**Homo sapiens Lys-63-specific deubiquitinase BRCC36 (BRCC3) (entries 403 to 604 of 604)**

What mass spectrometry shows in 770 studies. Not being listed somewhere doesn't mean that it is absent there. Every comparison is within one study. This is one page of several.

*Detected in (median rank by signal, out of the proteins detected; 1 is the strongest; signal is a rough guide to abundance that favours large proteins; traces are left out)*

HPAC cells  no. 3500 of 6100 (1 study)
iPSC-derived neuronal cells  no. 3900 of 7600 (1 study)
SNU-C5 cells (Homo sapiens with Escherichia coli)  no. 4300 of 9100 (1 study)
DKFZ-BT40 cells  no. 3400 of 5600 (1 study)
soleus muscle  no. 3100 of 4700 (2 studies, 2100 to 4000)
colon  no. 3000 of 4400 (3 studies, 2700 to 4100)
iPSC-derived cardioids  no. 3000 of 4600 (1 study)
sperm  no. 3200 of 5000 (3 studies, 1700 to 4000)
A375R cells  no. 3400 of 5600 (1 study)
pericytes (Homo sapiens with Human immunodeficiency virus 1 with Severe acute respiratory syndrome coronavirus 2)  no. 3600 of 6500 (1 study)
A-498 cells  no. 3900 of 7400 (1 study)
brain  no. 3100 of 4900 (4 studies, 2600 to 4300)
IMR-90 cells  no. 3900 of 7500 (1 study)
nasal epithelium ALI culture (Homo sapiens with Severe acute respiratory syndrome coronavirus 2)  no. 3000 of 4300 (1 study)
exocrine pancreas parenchyma  no. 3500 of 5900 (1 study)
nasal epithelium ALI culture  no. 3000 of 4300 (1 study)
T47D cells  no. 3100 of 4800 (3 studies, 2600 to 3700)
CD4+ CAR-T cells  no. 3200 of 5100 (1 study)
SNU-C5 cells  no. 4000 of 8000 (1 study)
EA.hy926 cells  no. 4000 of 7900 (2 studies, 2500 to 5500)
Calu-3 cells (Homo sapiens with Severe acute respiratory syndrome coronavirus 2)  no. 3900 of 7400 (4 studies, 2600 to 4800)
A673 cells  no. 3600 of 6300 (1 study)
metastatic pancreatic ductal adenocarcinoma tumor  no. 3800 of 7000 (1 study)
skin tumor  no. 3700 of 6500 (1 study)
pericytes (Homo sapiens with Severe acute respiratory syndrome coronavirus 2)  no. 3700 of 6500 (1 study)
cholangiocytes  no. 3900 of 7500 (1 study)
NT2-D1 cells  no. 3200 of 4800 (1 study)
intestinal organoid monolayers (Homo sapiens with microbial community)  no. 3600 of 6300 (1 study)
pericytes  no. 3700 of 6500 (1 study)
iPSC-derived cortical neurons  no. 3400 of 5500 (2 studies, 2500 to 4300)
iPSC-derived retinal pigment epithelium  no. 4000 of 7600 (1 study)
BT-549 cells  no. 3600 of 6100 (2 studies, 2900 to 4200)
temporal cortex  no. 3400 of 5300 (1 study)
entorhinal cortex  no. 3200 of 4800 (1 study)
MCF7 and T47D cells  no. 4000 of 7400 (1 study)
Huh7 cells (Homo sapiens with SARS coronavirus)  no. 3700 of 6500 (1 study)
AGS cells  no. 3700 of 6500 (2 studies, 3300 to 4200)
EGI-1 cells  no. 3500 of 5800 (1 study)
trophectoderm-like cells  no. 4300 of 8600 (1 study)
tumor pericytes  no. 3500 of 5600 (1 study)
melanoma  no. 4000 of 7400 (2 studies, 3400 to 4600)
liver sinusoidal endothelial cells  no. 3800 of 6800 (1 study)
aortic smooth muscle cells  no. 3400 of 5300 (1 study)
AC16 cells  no. 3800 of 6500 (2 studies, 3400 to 4200)
T-REx-293 cells  no. 3900 of 7100 (2 studies, 2900 to 5000)
hippocampal graft (Homo sapiens with Mus musculus)  no. 4100 of 7600 (1 study)
colon cancer cells  no. 3700 of 6100 (1 study)
Hs 578T cells  no. 3500 of 5500 (1 study)
urothelial cells (Homo sapiens with BK polyomavirus)  no. 4100 of 7500 (1 study)
NCI-H929 cells  no. 4300 of 8500 (1 study)
glioma stem cells  no. 4400 of 8500 (2 studies, 4300 to 4400)
22Rv1 cells  no. 3600 of 6000 (3 studies, 2500 to 3800)
NALM-6 cells  no. 4300 of 8100 (1 study)
LM2 cells  no. 4100 of 7400 (1 study)
retinal pigment epithelium  no. 4000 of 7100 (1 study)
DKFZ-BT66 cells  no. 3600 of 5700 (1 study)
renal proximal tubular epithelial cells (Homo sapiens with BK polyomavirus)  no. 4100 of 7500 (1 study)
jejunal mucosa  no. 3800 of 6400 (1 study)
OV231 cells  no. 4000 of 7200 (1 study)
QBI-293 cells  no. 4000 of 7000 (1 study)
liver metastasis  no. 4000 of 7000 (1 study)
pancreas  no. 3800 of 6200 (3 studies, 2100 to 3800)
exocrine pancreas  no. 3700 of 5800 (2 studies, 3100 to 4200)
iPSC-derived neural cells  no. 4400 of 8300 (1 study)
skin  no. 3500 of 5200 (3 studies, 2300 to 3700)
GP2d cells  no. 4000 of 6700 (1 study)
urothelial cells  no. 4300 of 7500 (1 study)
renal proximal tubular epithelial cells  no. 4300 of 7500 (1 study)
Calu-3 cells  no. 4200 of 7400 (2 studies, 3500 to 5000)
LNCaP cells  no. 3900 of 6300 (3 studies, 3800 to 4000)
MelJuSo cells  no. 4000 of 6700 (1 study)
ovarian clear cell carcinoma cells  no. 3900 of 6100 (1 study)
JJN-3 cells  no. 4600 of 8400 (1 study)
WM239A cells  no. 4200 of 7200 (1 study)
cerebral cortex  no. 3800 of 5600 (3 studies, 3200 to 4100)
MEL202 R625G-DEG cells  no. 4500 of 7900 (1 study)
LS174T cells  no. 3900 of 6000 (1 study)
pancreatic neuroendocrine neoplasm  no. 4200 of 7000 (1 study)
Huh7 cells  no. 4400 of 7500 (8 studies, middle half 3900 to 4700)
HUVEC-CS cells  no. 3900 of 5900 (1 study)
embryoid bodies  no. 4300 of 7200 (1 study)
vertebra  no. 3900 of 5700 (1 study)
pluripotent stem cells  no. 3800 of 5600 (1 study)
esophagus  no. 3900 of 5900 (2 studies, 3800 to 4100)
SW1990 cells  no. 4300 of 7000 (1 study)
LNCaP AI cells  no. 4200 of 6700 (1 study)
RCC4 cells  no. 4100 of 6300 (1 study)
MEG-01 cells  no. 4400 of 7300 (2 studies, 4400 to 4500)
EBC-1 cells  no. 4400 of 7100 (1 study)
CD8+ CAR-T cells  no. 4100 of 6400 (1 study)
valve interstitial cells  no. 4600 of 7600 (1 study)
dermal microvascular endothelial cells  no. 4200 of 6500 (1 study)
mesangial cells  no. 4400 of 6800 (1 study)
germinal vesicle oocytes  no. 4100 of 6000 (1 study)
HMC3 cells  no. 4800 of 8100 (2 studies, 4300 to 5300)
293T cells  no. 4700 of 7600 (1 study)
brain microvascular endothelial cells  no. 4400 of 6500 (2 studies, 3500 to 5200)
293T cells (Homo sapiens with Severe acute respiratory syndrome coronavirus 2)  no. 4700 of 7600 (1 study)
midbrain organoids  no. 4300 of 6300 (1 study)
Huh7 cells (Homo sapiens with MERS coronavirus)  no. 4500 of 6900 (1 study)
pancreatic islets  no. 4600 of 6900 (1 study)
PEO1 cells  no. 4400 of 6300 (1 study)
foreskin fibroblasts  no. 4700 of 7200 (1 study)
breast tumor  no. 4600 of 6700 (1 study)
Huh7 cells (Homo sapiens with Severe acute respiratory syndrome coronavirus 2)  no. 4900 of 7600 (1 study)
BT-20 cells  no. 5200 of 8100 (1 study)
SEM cells  no. 5600 of 8100 (1 study)

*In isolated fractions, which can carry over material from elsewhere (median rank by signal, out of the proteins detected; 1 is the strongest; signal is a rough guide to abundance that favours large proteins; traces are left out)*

AC16 cells, extracellular vesicles  no. 590 of 2000 (1 study)
HEK293F cells, nucleus  no. 1500 of 5100 (1 study)
engineered vascular tissue, ECM-enriched extract (guanidine)  no. 1900 of 7800 (1 study)
HEK293F cells, cytoplasm  no. 1700 of 5700 (1 study)

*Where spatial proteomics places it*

cytosol  U2OS cells, HEK293 cells, SGBS preadipocytes, iPSC-CMs, A549 cells
nucleus  U2OS cells
cytosol, including cytoskeleton  HCC827 cells

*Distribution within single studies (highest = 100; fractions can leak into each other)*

Mono-Mac-6 cells 100, Kasumi-1 cells 87, SIG-M5 cells 83, ME-1 cells 82, down to UT-7 cells 35
A375 cells 100, SH-4 cells 57, RPMI-7951 cells 54, SK-MEL-1 cells 53, down to SK-MEL-3 cells 42
TALL-104 cells 100, COG-LL-402h cells 77, COG-LL-355h cells 70, A3 cells 68, down to ALL-SIL cells 22
PLC/PRF/5 cells 100, HLE cells 100, SNU-387 cells 94, HLF cells 89, down to Hep3B cells 47
SK-MEL-2 cells 100, MCF7 cells 99, BLM cells 89, A431 cells 82, down to Jurkat cells 48
AsPC-1 cells 100, HPAC cells 55, MIA PaCa-2 cells 42, PANC-1 cells 39, down to Panc 10.05 cells 25
PLC/PRF/5 cells 100, HLE cells 100, SNU-387 cells 93, HLF cells 89, down to Hep3B cells 46

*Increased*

human A549 lung carcinoma cells; PRDX6 knockdown vs control siRNA: 3.7x (n=3)
10-week cortical organoids differentiated from human induced pluripotent stem cells vs human induced pluripotent stem cells (UCLiOO017-A-1 line); cortical organoids (IDMA medium) vs undifferentiated iPSCs: 1.9x (n=3)
human EW-7 Ewing sarcoma cells with doxycycline-inducible EWSR1-FLI1 shRNA; doxycycline-induced EWSR1-FLI1 knockdown vs untreated: 1.6x (n=3)
human HAP1 cells; IFNα2a vs untreated, in USP18 knockout: quantified only in KO + IFN (n=3)
urea-soluble insoluble fraction of human HEK293 cells transfected with huntingtin exon 1 constructs; Httex1 72Q-GFP vs GFP alone: 4.3x (n=3)
human HEK293 Flp-In T-REx cells; ATP5MG-tFT expression vs no fusion protein: quantified only in ATP5MG-tFT (n=4)
human HEK293 Flp-In T-REx cells; ILE-Deg-tFT expression vs no fusion protein: quantified only in ILE-Deg-tFT (n=4)
human HEK293T cells; abasic-modified miR-34a vs negative control siRNA: 1.3x (n=5)
human HL-60 clone 15 cells; sodium butyrate (0.5 mM, 5 days) vs undifferentiated: 1.7x (n=4)
human imBMEP-A immortalized bone marrow erythroid progenitor cells; day 7 vs day 0 of differentiation: 2x (n=8)
proliferative early-passage human IMR90 lung fibroblasts; Inflachromene (5 days) vs untreated: 1.7x (n=3)
day-12 induced neurons derived from human H9 embryonic stem cells; ATG12 knockout vs wild type: 1.4x (n=3)
human iPSC-derived cells carrying doxycycline-inducible NGN2, cultured feeder-free; day 7 of neuronal induction vs undifferentiated iPSCs: 1.6x (n=3)
human iPSC-derived cells carrying doxycycline-inducible NGN2, cultured feeder-free; day 14 of neuronal induction vs undifferentiated iPSCs: 1.6x (n=3)
immortalized human KM155C25 skeletal muscle satellite cells; differentiation day 3 (72 h) vs proliferating myoblasts (day -1): 1.4x (n=3)
immortalized human KM155C25 skeletal muscle satellite cells; differentiation day 4 (96 h) vs proliferating myoblasts (day -1): 1.5x (n=3)
human MCF-7 breast cancer cells FACS-sorted from 3D spheroids; co-culture with neural progenitor cells vs spheroids alone: 1.6x (n=4)
human MHH-ES-1 Ewing sarcoma cells with doxycycline-inducible EWSR1-FLI1 shRNA; doxycycline-induced EWSR1-FLI1 knockdown vs untreated: 1.8x (n=3)
primary human myotubes differentiated in culture from skeletal muscle myoblasts in serum-free medium; day 10 vs day 1 of differentiation, with IGF1: 1.6x (n=4)
human RD-ES Ewing sarcoma cells with doxycycline-inducible EWSR1-FLI1 shRNA; doxycycline-induced EWSR1-FLI1 knockdown vs untreated: 1.5x (n=3)
human SH-SY5Y neuroblastoma cells; heterozygous USP7 knockout vs wild type, differentiated: 1.8x (n=3)
sonicate fluid from arthroplasty components removed at revision surgery from people; periprosthetic joint infection vs non-infectious arthroplasty failure: 2.5x (n=24)
tissue-engineered human veins; reconditioning with whole blood vs decellularized: 1.6x (n=15)
human WERI-RB1 retinoblastoma cells; etoposide-resistant WERI-ETOR vs parental WERI-RB1: 1.5x (n=5)

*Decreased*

human A549 cells; NS1 G184R vs NS1 G184 virus (dsRNA-binding mutant, F103/M106 background): 1.5x (n=6)
primary B cells isolated from human peripheral blood and cultured; EBV infection (2 days) vs uninfected: 1.4x (n=3)
primary B cells isolated from human peripheral blood and cultured; EBV infection (4 days) vs uninfected: 1.8x (n=3)
primary B cells isolated from human peripheral blood and cultured; EBV infection (7 days) vs uninfected: 2x (n=3)
primary B cells isolated from human peripheral blood and cultured; EBV infection (14 days) vs uninfected: 1.9x (n=3)
primary B cells isolated from human peripheral blood and cultured; EBV infection (28 days) vs uninfected: 2.1x (n=3)
human HT-29 colorectal adenocarcinoma cells; 50 µM mitragynine (24 h) vs DMSO vehicle: 2.2x (n=5)
human Huh7.5 hepatoma cells transduced with lentivirus; dengue virus 2 infection vs mock, in empty-vector control cells: 1.6x (n=5)
H9 human embryonic stem cells differentiating into induced neurons by NGN2 induction; day 1 vs day 0 of neuronal differentiation: 1.4x (n=2)
human Ff-I01 iPSCs differentiated into hepatocyte-like cells in 2D culture; day 7 of differentiation vs day 0 iPSCs: 1.5x (n=3)
human Ff-I01 iPSCs differentiated into hepatocyte-like cells in 2D culture; day 9 of differentiation vs day 0 iPSCs: 1.4x (n=3)
human Ff-I01 iPSCs differentiated into hepatocyte-like cells in 2D culture; day 11 of differentiation vs day 0 iPSCs: 1.6x (n=3)
human Ff-I01 iPSCs differentiated into hepatocyte-like cells in 2D culture; day 13 of differentiation vs day 0 iPSCs: 1.6x (n=3)
human Ff-I01 iPSCs differentiated into hepatocyte-like cells in 2D culture; day 17 of differentiation vs day 0 iPSCs: 1.7x (n=2)
human LNCaP prostate cancer cells vs human RWPE-1 benign prostate epithelial cells; LNCaP prostate cancer cells vs benign RWPE-1 cells, both in MEM: 1.8x (n=3)
monocyte-derived myeloid cells from healthy human blood donors vs monocytes from healthy human blood donors; M1 macrophages vs monocytes: 2.8x (n=3)
human PaTu-8902 pancreatic cancer cells; 500 nM brequinar (7 days) vs DMSO: 1.7x (n=3)
human PaTu-8902 pancreatic cancer cells; 5 uM brequinar (7 days) vs DMSO: 1.5x (n=3)

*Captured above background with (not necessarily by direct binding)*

streptavidin pull-downs of biotinylated proteins from human cells expressing TurboID constructs; TurboID-KCNK3 pull-down vs YFP or empty-vector control: quantified only in TurboID-KCNK3 (n=4)
miniTURBO proximity-labeling pull-downs from human cells stably expressing HA-miniTURBO constructs; N-terminally tagged ULK1 proximity labeling vs HA-miniTURBO-GFP: 2.8x (n=3)
miniTURBO proximity-labeling pull-downs from human cells stably expressing HA-miniTURBO constructs; N-terminally tagged ATG13 proximity labeling vs HA-miniTURBO-GFP: 2.7x (n=3)
streptavidin pull-downs of biotinylated proteins from human cells with doxycycline-inducible TurboID fusions; RAF1 catalytic domain-TurboID vs GFP-TurboID, both in full medium: 2.2x (n=3)
streptavidin pull-downs of biotinylated proteins from human cells with doxycycline-inducible TurboID fusions; RAF1 catalytic domain-TurboID vs GFP-TurboID, both serum starved for 20 h: 2.2x (n=3)
streptavidin pull-downs of biotinylated proteins from human cells with doxycycline-inducible TurboID fusions; RAF1 catalytic domain-TurboID vs GFP-TurboID, both amino acid starved for 30 min: 2.9x (n=3)
streptavidin pull-downs from human cells expressing miniTurbo-OPTN-GFP; biotin labeling vs no biotin, both after bafilomycin A1 pretreatment: 15x (n=4)
streptavidin pull-downs of biotinylated proteins from human Flp-In T-REx 293 cells expressing FLAG-TurboID constructs; FLAG-TurboID-UPF1 vs FLAG-TurboID alone, in SMG7 knockout cells: quantified only in UPF1 SMG7 KO (n=3)
streptavidin pull-downs of biotinylated proteins from human HAP1 cells; TurboID-PARP7 pull-down vs parental cells without TurboID: quantified only in TurboID-PARP7 (n=3)
affinity enrichments from human HEK293 cell extracts; ubiquitin bait vs empty beads: 120x (n=3)
affinity enrichments from human HEK293 cell extracts; pS65-ubiquitin bait vs empty beads: 68x (n=3)
affinity enrichments from human HEK293 cell extracts; non-hydrolyzable pS65-ubiquitin bait vs empty beads: 92x (n=3)
anti-HA pull-downs from human HEK293 cells; CPOX-HA pull-down vs mock: 2.2x (n=4)
streptavidin pull-downs of biotinylated proteins from human HEK293 Flp-In cells expressing TurboID-RNF10 vs streptavidin pull-downs of biotinylated proteins from human HEK293 Flp-In cells expressing TurboID-eGFP; TurboID-RNF10 (24 h) pull-down vs TurboID-eGFP (6 h induction) pull-down: 2.2x (n=3)
Strep-Tactin pull-downs from human HEK293T cell lysate; ubiquitin pull-down vs empty beads: 130x (n=3)
Strep-Tactin pull-downs from human HEK293T whole cell extract; Strep-tagged ubiquitin pull-down vs empty beads: 27x (n=3)
Strep/FLAG-tag pull-downs from human HEK293T cells; LCA5 pull-down vs RAF1 control pull-down, in TTC30A/B double knockout cells: 2.2x (n=4)
streptavidin pull-downs of biotinylated proteins from human HEK293T cells expressing miniTurbo fusions; ZNF746 miniTurbo pull-down (DMSO) vs NLS-miniTurbo control: quantified only in ZNF746 DMSO (n=3)
streptavidin pull-downs of biotinylated proteins from human HEK-293T cells transduced with lentiviral constructs; TurboID::SQSTM1 pull-down vs TurboID alone: 4.2x (n=4)
streptavidin pull-downs of biotinylated proteins from human HEK293T cells; split TurboID tau repeat domain proximity labeling vs mock transfection: quantified only in split TurboID TauRD (n=6)
Strep-Tactin pull-downs from human HEK293T cells; AKAP2 pull-down vs empty vector pull-down: quantified only in AKAP2 bait (n=3)
streptavidin pull-downs of biotin-labelled proteins from MALT1-knockout Jurkat cells reconstituted with UltraID constructs; UltraID-MALT1 wild type vs UltraID-P2A-MALT1 control: quantified only in UltraID-MALT1 wt (n=3)
streptavidin pull-downs of biotinylated proteins from human MRC-5/hTERT lung fibroblasts expressing TurboID fusions; IFNAR2-TurboID vs Lyn11-GFP-TurboID, no IFN-α2: quantified only in IFNAR2 0 min (n=3)
streptavidin pull-downs of biotinylated proteins from human MRC-5/hTERT lung fibroblasts expressing TurboID fusions; IFNAR2-TurboID vs Lyn11-GFP-TurboID, both with IFN-α2 for 20 min: quantified only in IFNAR2 20 min (n=3)
streptavidin pull-downs of biotinylated proteins from human MRC-5/hTERT lung fibroblasts expressing TurboID fusions; IFNAR2-TurboID vs Lyn11-GFP-TurboID, both with IFN-α2 for 60 min: quantified only in IFNAR2 60 min (n=3)
streptavidin pull-downs of biotinylated proteins from human MRC-5/hTERT lung fibroblasts expressing TurboID fusions; TYK2-TurboID vs TurboID-GFP-NES, no IFN-α2: 2.6x (n=3); this study has 2 more such comparisons
streptavidin pull-downs of biotinylated proteins from human RKO cells expressing TurboID-TRIM52 vs streptavidin pull-downs of biotinylated proteins from human RKO cells expressing TurboID-EGFP; TurboID-TRIM52 pull-down vs TurboID-EGFP pull-down, both untreated: 3.1x (n=3)
anti-TY-1 pull-downs from human RPE1 hTERT TP53-/- BRCA1-/- cells with dox-inducible BRCA1 constructs; BRCA1 lacking exon 11 pull-down vs empty vector pull-down: quantified only in BRCA1 delta11 (n=3)
anti-TY-1 pull-downs from human RPE1 hTERT TP53-/- cells, untagged or with endogenous BRCA1-TY-1; endogenous BRCA1-TY-1 pull-down vs untagged cells, both not irradiated: quantified only in BRCA1-TY no IR (n=3)
streptavidin pull-downs from human RPMI8226 cells expressing TurboID-CSN5; TurboID-CSN5 with biotin vs without biotin: 6.4x (n=3)
affinity enrichments from human SH-SY5Y cell extracts; ubiquitin bait vs empty beads: 55x (n=3)
affinity enrichments from human SH-SY5Y cell extracts; pS65-ubiquitin bait vs empty beads: 11x (n=3)
affinity enrichments from human SH-SY5Y cell extracts; non-hydrolyzable pS65-ubiquitin bait vs empty beads: 22x (n=3)

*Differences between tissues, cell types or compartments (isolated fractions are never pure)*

Homo sapiens CD4+ T cells; membrane/organelle fraction vs cytosol, resting cells: 2.1x lower (n=3)
Homo sapiens; KURAMOCHI vs OVSAHO cells: 2x lower (n=6)
Homo sapiens; hSYN1::dTomato+ neurons vs SOX2::EGFP+ progenitors at day 40: 1.3x lower (n=3)

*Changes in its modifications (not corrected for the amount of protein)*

K51 ubiquitylation (GlyGly on lysine) (P46736): left atrial appendage tissue of patients undergoing cardiac valve surgery; atrial fibrillation vs sinus rhythm: 2.6x higher (n=3)
K65 ubiquitylation (GlyGly on lysine) (P46736): left atrial appendage tissue of patients undergoing cardiac valve surgery; atrial fibrillation vs sinus rhythm: 1.8x higher (n=3)
Y54 phosphorylation (P46736): human BL-2 Burkitt lymphoma cells; 30 min anti-IgM stimulation vs unstimulated, both with DMSO solvent: 2x higher (n=2)